Title: PG 18:0_20:4

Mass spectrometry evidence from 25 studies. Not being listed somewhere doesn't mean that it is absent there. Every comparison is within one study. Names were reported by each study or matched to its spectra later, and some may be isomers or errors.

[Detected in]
  liver (Mus musculus) [5 studies]
  brain (Mus musculus) [3 studies]
  left ventricle (Homo sapiens) [2 studies]
  basal ganglia (Mus musculus) [2 studies]
  cerebellum (Mus musculus) [2 studies]
  cerebral cortex (Mus musculus) [2 studies]
  hippocampus (Mus musculus) [2 studies]
  hypothalamus (Mus musculus) [2 studies]
  medulla (Mus musculus) [2 studies]
  midbrain (Mus musculus) [2 studies]
  olfactory bulb (Mus musculus) [2 studies]
  pons (Mus musculus) [2 studies]
  thalamus (Mus musculus) [2 studies]
  hippocampus (Homo sapiens) [1 study]
  HAP1 cells (Homo sapiens) [1 study]
  HEK293 cells (Homo sapiens) [1 study]
  dorsolateral prefrontal cortex (Homo sapiens) [1 study]
  brain (Mesocricetus auratus) [1 study]
  adrenal gland (Mus musculus) [1 study]
  brown adipose tissue (Mus musculus) [1 study]
  ear skin (Mus musculus) [1 study]
  eye (Mus musculus) [1 study]
  kidney (Mus musculus) [1 study]
  skeletal muscle (Mus musculus) [1 study]
  small intestine (Mus musculus) [1 study]
  retina (Mus musculus) [1 study]
  lung airways (Mus musculus) [1 study]
  lung (Mus musculus) [1 study]
  lung (Mus musculus with Mycobacterium tuberculosis) [1 study]
  heart (Mus musculus) [1 study]
  liver tumor (Mus musculus) [1 study]
  bone marrow-derived macrophages (Mus musculus) [1 study]
  cortex (Mus musculus) [1 study]
  cultured cells (Mycoplasma mycoides) [1 study]
  white adipose tissue (Myotis lucifugus) [1 study]
  hippocampus (Rattus norvegicus) [1 study]
  heart (Rattus norvegicus) [1 study]
  lung (Rattus norvegicus) [1 study]
  liver (Rattus norvegicus) [1 study]
  optic tectum (Xenopus laevis) [1 study]

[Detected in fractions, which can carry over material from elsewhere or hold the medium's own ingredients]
  heart, mitochondria (Mus musculus) [1 study]

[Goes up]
  human HCT 116 colon carcinoma cells | outer layer of 3D spheroid vs 2D monolayer | 7.7-fold (n=4)

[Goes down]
  adrenal gland of 8-10 week old male C57BL/6J mice | Fads2 knockout vs wild type | 3.9-fold (n=3)
  bone marrow-derived macrophages from mice | LPS plus IFNγ vs untreated | 7.2-fold (n=4)
  ear skin of 8-10 week old male C57BL/6J mice | Fads2 knockout vs wild type | 2-fold (n=3)
  kidney of 8-10 week old male C57BL/6J mice | Fads2 knockout vs wild type | 2.7-fold (n=3)
  liver of 8-10 week old male C57BL/6J mice | Fads2 knockout vs wild type | 3-fold (n=3)
  skeletal muscle of 8-10 week old male C57BL/6J mice | Fads2 knockout vs wild type | 1.6-fold (n=3)
  small intestine of 8-10 week old male C57BL/6J mice | Fads2 knockout vs wild type | 2.7-fold (n=3)